== Mitochondrial import receptor subunit TOM7 homolog (Tomm7) in Rattus norvegicus [D3ZMR1] ==

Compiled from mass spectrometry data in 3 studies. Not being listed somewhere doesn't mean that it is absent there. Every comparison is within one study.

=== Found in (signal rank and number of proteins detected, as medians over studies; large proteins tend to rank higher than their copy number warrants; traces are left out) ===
RCS cells  no. 2100 of 3400 (1 study)
neocortex  no. 2200 of 3300 (1 study)

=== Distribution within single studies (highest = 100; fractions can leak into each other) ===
angiotumoroids 100, microvascular fragment spheroids 71, tumor cell spheroids 30

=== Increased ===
angiotumoroid (tumor cells plus microvascular fragments) vs tumor cell spheroid — angiotumoroids of primary rat breast tumor cells co-cultured with adipose-derived microvascular fragments in low-attachment culture vs spheroids of primary rat breast tumor cells grown in low-attachment culture — 3.3× (n=4)